== LOC100192485 (Fumarylacetoacetase) in Zea mays ==

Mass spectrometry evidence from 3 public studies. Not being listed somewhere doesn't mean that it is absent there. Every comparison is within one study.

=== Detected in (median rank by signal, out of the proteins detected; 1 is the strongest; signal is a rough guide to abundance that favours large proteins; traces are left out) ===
  root: no. 460 of 2200 (3 studies, 240 to 3400)
  leaf: no. 530 of 1500 (1 study)

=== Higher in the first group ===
  roots of greenhouse-grown maize plants inoculated with Andropogon virginicus soil rhizobiota; live vs autoclaved Andropogon inoculum, both under drought: 6.3× (n=3)

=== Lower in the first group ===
  leaves of popcorn maize seedlings of the osmotic-sensitive inbred line 1877-3; PEG osmotic stress vs control in sensitive line: 1.6× (n=3)